# TXNRD2, thioredoxin reductase 2 in Equus caballus

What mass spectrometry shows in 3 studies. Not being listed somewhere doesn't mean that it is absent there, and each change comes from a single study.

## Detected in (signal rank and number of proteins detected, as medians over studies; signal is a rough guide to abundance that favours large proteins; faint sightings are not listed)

* left ventricle [no. 510 of 3600 (2 studies, 390 to 640)]
* right ventricle [no. 660 of 4600 (1 study)]
* right atrium [no. 630 of 3900 (2 studies, 460 to 790)]
* left atrium [no. 590 of 3100 (3 studies, 450 to 700)]